## tbc-3, TBC (Tre-2/Bub2/Cdc16) domain family, Caenorhabditis elegans [O45434]

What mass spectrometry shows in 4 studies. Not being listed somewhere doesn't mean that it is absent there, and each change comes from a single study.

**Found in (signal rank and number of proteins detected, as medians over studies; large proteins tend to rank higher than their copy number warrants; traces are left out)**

• young adult; no. 3800 of 5400 (1 study)

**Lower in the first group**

• day 6 vs day 0, wild type [insoluble protein aggregates from Caenorhabditis elegans]: quantified only in wt D0 (n=3)
• added Sip1 vs no added chaperone [insoluble fraction of lysate from non-synchronized hsp-17 deletion Caenorhabditis elegans heated at 37 °C]: 1.9× (n=4)

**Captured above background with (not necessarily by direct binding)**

• UFD-3 TurboID pull-down vs no TurboID control [streptavidin pull-downs from Caenorhabditis elegans worms]: quantified only in UFD-3 TurboID (n=3)